== Mus musculus Serpinb12, Serpin B12 ==

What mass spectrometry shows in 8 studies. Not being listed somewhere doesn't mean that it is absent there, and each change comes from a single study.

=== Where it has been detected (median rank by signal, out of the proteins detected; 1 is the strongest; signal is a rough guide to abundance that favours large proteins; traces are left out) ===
- saliva; rank 44 of 2700 (1 study)
- forepaw; rank 160 of 3500 (1 study)
- back skin; rank 270 of 3600 (1 study)
- oral lavage; rank 110 of 200 (1 study)
- skin; rank 750 of 5500 (2 studies, 560 to 940)
- ear dermis; rank 1100 of 2000 (1 study)

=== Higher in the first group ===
- 14-week-old vs 4-week-old females, in paw skin (dermis and epidermis) of C57BL/6J mice: 1.5× (n=4)
- imiquimod with vehicle gel vs vehicle gel only, in back skin of adult mice: 2.8× (n=6)
- cligosiban vs vehicle gel, both with imiquimod, in back skin of adult mice: 1.6× (n=6)

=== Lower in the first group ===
- 4 weeks vs 1 week of age, in spleen of C57BL/6J mice: 2.1× (n=10)